## At2g37020 Translin family protein in Arabidopsis thaliana

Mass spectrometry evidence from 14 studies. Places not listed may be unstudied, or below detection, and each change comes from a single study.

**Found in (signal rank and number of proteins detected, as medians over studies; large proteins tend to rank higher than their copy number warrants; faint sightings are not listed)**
- seed | rank 500 of 7800 (1 study)
- rosette | rank 830 of 1600 (1 study)
- dry seed | rank 1200 of 2800 (1 study)
- leaf epidermis (Arabidopsis thaliana with Fusarium graminearum) | rank 2000 of 3600 (1 study)
- leaf | rank 2100 of 3200 (2 studies, 1600 to 2500)
- whole plant | rank 2600 of 4900 (3 studies, 2200 to 2700)
- leaf epidermis | rank 2500 of 3700 (1 study)
- root | rank 4100 of 6600 (3 studies, 2900 to 4500)

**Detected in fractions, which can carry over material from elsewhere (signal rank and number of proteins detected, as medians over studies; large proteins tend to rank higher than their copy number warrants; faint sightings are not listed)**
- cell suspension culture, soluble fraction | rank 1700 of 6000 (1 study)

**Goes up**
- whole seedlings of Arabidopsis thaliana Col-0 grown 3 days in the dark; 24 h white light vs 0 h (etiolated): 1.9x (n=3)
- whole seedlings of Arabidopsis thaliana Col-0 grown 3 days in the dark; 48 h white light vs 0 h (etiolated): 2x (n=3)
- whole seedlings of Arabidopsis thaliana Col-0 grown 3 days in the dark; 72 h white light vs 0 h (etiolated): 2.2x (n=3)
- whole seedlings of Arabidopsis thaliana Col-0 grown 3 days in the dark; 96 h white light vs 0 h (etiolated): 2.1x (n=3)
- Arabidopsis thaliana plants; carbon starvation vs control with carbon, in atg8 nine-gene mutant: 1.5x (n=4)